**SCML2 (Sex comb on midleg-like protein 2), Homo sapiens (entries 1 to 181 of 362)**

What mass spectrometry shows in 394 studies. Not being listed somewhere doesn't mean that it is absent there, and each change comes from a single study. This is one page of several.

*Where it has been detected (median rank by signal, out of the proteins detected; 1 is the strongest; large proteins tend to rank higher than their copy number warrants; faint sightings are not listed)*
  D283 Med cells	#950 of 9600 (1 study)
  Flp-In T-REx 293 cells	#910 of 8300 (1 study)
  Merkel cell carcinoma xenograft tumor (Homo sapiens with Mus musculus)	#1500 of 11000 (1 study)
  NALM-6 cells	#1500 of 8100 (1 study)
  KBM-7 cells	#1500 of 7500 (1 study)
  NBL-S cells	#1100 of 3900 (1 study)
  cervical squamous cell carcinoma cells	#1500 of 6300 (1 study)
  NCI-H929 cells	#2000 of 8500 (1 study)
  NLF cells	#1300 of 3600 (1 study)
  prostate cancer cells	#2200 of 9600 (1 study)
  testis	#1700 of 5700 (1 study)
  Flp-In 293 cells	#2000 of 7700 (1 study)
  OPM-2 cells	#2100 of 8100 (1 study)
  HEK293 Flp-In cells	#2100 of 8400 (1 study)
  HEK293 cells	#1900 of 6800 (37 studies, middle half 1800 to 2400)
  NCI-H660 cells	#2300 of 9500 (1 study)
  H460 cells	#1900 of 6500 (1 study)
  SEM cells	#2100 of 8100 (1 study)
  imBMEP-A cells	#1400 of 3500 (1 study)
  MEL202 R625G-DEG cells	#2300 of 7900 (1 study)
  T-REx-293 cells	#2200 of 7100 (2 studies, 2100 to 2300)
  MOLT-4 cells	#2000 of 5600 (2 studies, 1900 to 2100)
  HEK293T cells	#2000 of 5800 (32 studies, middle half 1700 to 2700)
  NB1 cells	#2400 of 8300 (2 studies, 2000 to 2900)
  COR-L24 cells	#2500 of 8500 (1 study)
  QBI-293 cells	#2300 of 7000 (1 study)
  HFFF-TERT fibroblasts (Homo sapiens with Human betaherpesvirus 5)	#2400 of 7800 (1 study)
  HEK293A cells	#1900 of 4400 (1 study)
  iPSC-derived neuronal cells	#2500 of 7600 (1 study)
  SUM159PT cells	#2400 of 6800 (2 studies, 2100 to 2700)
  1411H cells	#1300 of 2100 (1 study)
  LUHMES cells	#2000 of 4700 (2 studies, 1700 to 2300)
  cancer cell lines	#2500 of 7300 (1 study)
  KCNR cells	#2800 of 8700 (1 study)
  embryonic stem cells	#2600 of 7200 (5 studies, 2000 to 3300)
  T-ALL cells	#2700 of 7500 (1 study)
  A2780 cells	#2700 of 7300 (3 studies, 2500 to 2900)
  Jurkat cells	#2600 of 6700 (12 studies, middle half 2100 to 3200)
  OCI-Ly1 cells	#2900 of 7900 (1 study)
  Huh7 cells (Homo sapiens with Severe acute respiratory syndrome coronavirus 2)	#2800 of 7600 (1 study)
  293T cells (Homo sapiens with Severe acute respiratory syndrome coronavirus 2)	#2900 of 7600 (1 study)
  acute myeloid leukemia cells	#2200 of 4300 (1 study)
  1321N1 cells	#3500 of 11000 (1 study)
  neural stem cells	#3100 of 8400 (2 studies, 2900 to 3200)
  OV231 cells	#2800 of 7200 (1 study)
  CD34+ hematopoietic stem/progenitor cells	#2800 of 7000 (1 study)
  293T cells	#2500 of 5400 (2 studies, 2200 to 2800)
  Ramos cells	#2500 of 5500 (4 studies, 2200 to 4800)
  RS4;11 cells	#2600 of 5800 (1 study)
  HAP1 cells	#2900 of 7100 (11 studies, middle half 1900 to 3100)
  SH-SY5Y cells	#3000 of 7500 (12 studies, middle half 2300 to 3500)
  PANC-1 cells	#3100 of 8200 (2 studies, 1000 to 5300)
  MAST109 cells	#3200 of 8700 (1 study)
  TT cells	#3100 of 8100 (1 study)
  KYSE-270 cells	#3200 of 8300 (1 study)
  HD-MB03 cells	#2300 of 4300 (2 studies, 2300 to 2400)
  colon cancer cells	#2700 of 6100 (1 study)
  PLB-985 cells	#2700 of 5900 (1 study)
  SK-N-BE(2) cells	#2700 of 5600 (1 study)
  Caco-2 cells	#3000 of 6800 (3 studies, 910 to 4800)
  induced pluripotent stem cells	#3200 of 7800 (11 studies, middle half 3000 to 3800)
  prostate tumor orthograft (Homo sapiens with Mus musculus)	#2000 of 3000 (1 study)
  K562 cells	#3000 of 7000 (15 studies, middle half 2000 to 3400)
  NT2-D1 cells	#2500 of 4800 (1 study)
  JeKo-1 cells	#2700 of 5500 (1 study)
  Kasumi-1 cells	#2500 of 4500 (3 studies, 1500 to 3100)
  HL-60 cells	#2800 of 5700 (3 studies, 1900 to 3200)
  A375 cells	#3100 of 6800 (7 studies, 2800 to 5700)
  TEX cells	#3100 of 6800 (1 study)
  VCaP cells	#3000 of 6300 (2 studies, 2900 to 3100)
  BE(2)-C cells	#3300 of 7400 (1 study)
  iPSC-derived cardiomyocytes	#3500 of 8600 (2 studies, 2400 to 4700)
  embryoid bodies	#3300 of 7200 (1 study)
  A549 cells (Homo sapiens with Influenza A virus)	#3600 of 8800 (2 studies, 2100 to 5100)
  mesenchymal stem cells	#3000 of 6300 (1 study)
  CD4+ T cells	#3400 of 7700 (1 study)
  fibroblasts	#3400 of 7600 (1 study)
  mobilized peripheral blood CD34+ cells	#3600 of 8300 (1 study)
  SK-N-BE(2) cells (Homo sapiens with Human alphaherpesvirus 3)	#2900 of 5600 (1 study)
  naive pluripotent stem cells	#2600 of 4300 (1 study)
  MIA PaCa-2 cells	#2900 of 5600 (4 studies, 2100 to 4000)
  ME-1 cells	#3000 of 5800 (1 study)
  iPSC-derived cardiac cells	#3300 of 6800 (1 study)
  HMC3 cells	#3600 of 8100 (2 studies, 3400 to 3700)
  Huh7 cells	#3400 of 7500 (8 studies, middle half 3000 to 3900)
  A375R cells	#3000 of 5600 (1 study)
  cerebral organoids	#3100 of 5800 (2 studies, 2800 to 3300)
  P12-ICHIKAWA cells	#2300 of 3300 (1 study)
  AML cells	#3000 of 5400 (2 studies, 2700 to 3300)
  MM.1S cells	#3400 of 6900 (4 studies, 2400 to 3900)
  OCI-AML5 cells	#3100 of 5900 (1 study)
  A549-ACE2 cells	#3000 of 5100 (1 study)
  MKL-1 cells (Homo sapiens with Merkel cell polyomavirus)	#2600 of 3900 (1 study)
  neural progenitor cells	#3500 of 7300 (3 studies, 3500 to 3900)
  OVCAR-8 cells	#3400 of 6600 (1 study)
  Mast97 cells	#3900 of 8700 (1 study)
  BT-474 cells	#3700 of 8000 (2 studies, 3000 to 4500)
  medulloblastoma	#3600 of 7200 (1 study)
  iPSC-derived neural cells	#3800 of 8300 (1 study)
  ML-2 cells	#3200 of 5800 (1 study)
  NCI-H2030 cells	#3400 of 6200 (1 study)
  MDA-MB-231 cells	#3900 of 8500 (4 studies, 2800 to 5100)
  A549-ACE2 cells (Homo sapiens with Severe acute respiratory syndrome coronavirus 2)	#3000 of 5200 (1 study)
  LNCaP cells	#3500 of 6700 (3 studies, 3400 to 3600)
  HepG2 cells	#3800 of 8000 (10 studies, middle half 3500 to 4700)
  HT-1080 cells	#3900 of 8500 (2 studies, 3900 to 4000)
  MFM223 and MDA-MB-231 cells	#3600 of 6900 (1 study)
  Huh7 cells (Homo sapiens with MERS coronavirus)	#3600 of 6900 (1 study)
  soleus muscle	#3300 of 5800 (1 study)
  OCI-AML2 cells	#3200 of 5200 (2 studies, 2700 to 3600)
  stem cell-derived cerebral organoids	#3300 of 5600 (1 study)
  OVCAR-3 cells	#4100 of 8700 (2 studies, 3700 to 4500)
  leukemic stem/progenitor cells	#3900 of 7800 (1 study)
  pancreatic cancer cells	#3400 of 5900 (2 studies, 2400 to 4400)
  U937 cells	#3400 of 5800 (5 studies, 1900 to 3600)
  SK-N-BE(2)-C cells	#3100 of 4700 (1 study)
  OV81.2 cells	#3800 of 7200 (1 study)
  WaGa cells (Homo sapiens with Merkel cell polyomavirus)	#2900 of 4200 (1 study)
  PC-3 cells	#3900 of 7600 (3 studies, 3800 to 4400)
  22Rv1 cells	#3300 of 5200 (7 studies, 1800 to 4700)
  pluripotent stem cells	#3400 of 5600 (1 study)
  SKM-1 cells	#3500 of 6000 (1 study)
  NCI-H1568 cells	#3800 of 7200 (1 study)
  U1 cells (Homo sapiens with Human immunodeficiency virus 1)	#3700 of 6400 (1 study)
  KMS-34 cells	#3100 of 4700 (1 study)
  A549 cells	#4000 of 7400 (13 studies, middle half 3500 to 4100)
  HEK293T cells (Homo sapiens with Severe acute respiratory syndrome coronavirus 2)	#3300 of 5200 (1 study)
  K029A cells	#3800 of 6600 (1 study)
  LM3 cells	#3400 of 5300 (1 study)
  MOLM-13 cells	#4000 of 7600 (2 studies, 4000 to 4100)
  THP-1 cells	#3600 of 6100 (8 studies, middle half 2600 to 4300)
  LS174T cells	#3600 of 6000 (1 study)
  peripheral blood AML blasts	#3500 of 5500 (1 study)
  induced neurons	#4100 of 7600 (3 studies, 1100 to 4500)
  MEG-01 cells	#4000 of 7300 (2 studies, 4000 to 4100)
  NB4 cells	#3600 of 6000 (1 study)
  U2OS cells	#4200 of 8000 (3 studies, 3600 to 5400)
  hESC-derived organoids	#4100 of 7200 (1 study)
  Huh7 cells (Homo sapiens with SARS coronavirus)	#3900 of 6500 (1 study)
  IMR-90 cells	#4200 of 7500 (1 study)
  peripheral blood leukemia cells	#3600 of 5500 (1 study)
  MDA-MB-468 cells	#5000 of 11000 (1 study)
  HCT116 cells	#4500 of 8700 (5 studies, 3200 to 5900)
  A549 cells (Homo sapiens with Simian adenovirus Y25 with Severe acute respiratory syndrome coronavirus 2)	#3900 of 6400 (1 study)
  1BR3-hTERT cells	#4200 of 7400 (1 study)
  MV4-11 cells	#4200 of 7400 (3 studies, 3500 to 4500)
  JJN-3 cells	#4500 of 8400 (1 study)
  foreskin fibroblasts	#4700 of 9000 (1 study)
  BT-20 cells	#4500 of 8100 (1 study)
  iPSC-derived midbrain progenitor cells	#4100 of 6700 (1 study)
  LM2 cells	#4300 of 7400 (1 study)
  BLM cells	#4400 of 7700 (1 study)
  SK-BR-3 cells	#3800 of 5700 (2 studies, 3700 to 3900)
  EOL-1 cells	#3900 of 5900 (1 study)
  trophectoderm-like cells	#4700 of 8600 (1 study)
  PNT1A cells	#3700 of 5300 (1 study)
  Hep3B2.1-7 cells	#4100 of 6600 (1 study)
  MCF-7 cells	#4500 of 7800 (9 studies, middle half 3800 to 5100)
  LNCaP AI cells	#4200 of 6700 (1 study)
  Mono-Mac-6 cells	#4000 of 6000 (1 study)
  SIG-M5 cells	#3900 of 5800 (1 study)
  T47D cells	#3900 of 5600 (1 study)
  iPSC-derived neurons	#4700 of 8100 (3 studies, 1400 to 4900)
  HMy2.C1R cells	#4600 of 7700 (1 study)
  SK-MEL-147 cells	#4700 of 8000 (1 study)
  Caco-2 cells (Homo sapiens with Severe acute respiratory syndrome coronavirus 2)	#4100 of 6100 (2 studies, 3400 to 4900)
  cultured cancer cells	#4900 of 8300 (1 study)
  osteosarcoma cells	#4500 of 7100 (1 study)
  NCI-H1975 cells	#4900 of 7900 (1 study)
  PEO1 cells	#4300 of 6300 (1 study)
  SK-MEL-2 cells	#5000 of 8000 (1 study)
  skin tumor	#4500 of 6500 (1 study)
  HT-29 cells	#5400 of 9400 (2 studies, 5200 to 5500)
  HFFF-TERT fibroblasts (Homo sapiens with Vaccinia virus)	#4700 of 7200 (1 study)
  EA.hy926 cells	#4900 of 7900 (2 studies, 4700 to 5100)
  LPS141 cells	#5000 of 8200 (1 study)
  Ishikawa cells	#4600 of 6800 (1 study)
  Ewing sarcoma cells	#4800 of 7300 (1 study)
  HFFF-TERT fibroblasts (Homo sapiens with human cytomegalovirus)	#4800 of 7300 (1 study)
  HFFF-TERT fibroblasts	#4700 of 7000 (1 study)
  GAMG cells	#4900 of 7400 (1 study)